== Macaca mulatta Fetuin B (FETUB) ==

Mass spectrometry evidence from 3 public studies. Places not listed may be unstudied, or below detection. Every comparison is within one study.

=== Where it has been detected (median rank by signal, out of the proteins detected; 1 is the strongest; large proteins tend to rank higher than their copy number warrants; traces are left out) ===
cerebrospinal fluid	no. 160 of 750 (1 study)
seminal plasma	no. 590 of 1600 (1 study)

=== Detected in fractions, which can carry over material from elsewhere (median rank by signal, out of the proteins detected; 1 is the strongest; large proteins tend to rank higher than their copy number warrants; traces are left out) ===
amniotic fluid, depleted of abundant proteins	no. 100 of 1300 (1 study)

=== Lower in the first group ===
gestation day 110 vs day 85 — albumin-depleted amniotic fluid from pregnant rhesus macaques — 2.1x (n=7)
gestation day 135 vs day 85 — albumin-depleted amniotic fluid from pregnant rhesus macaques — 2x (n=7)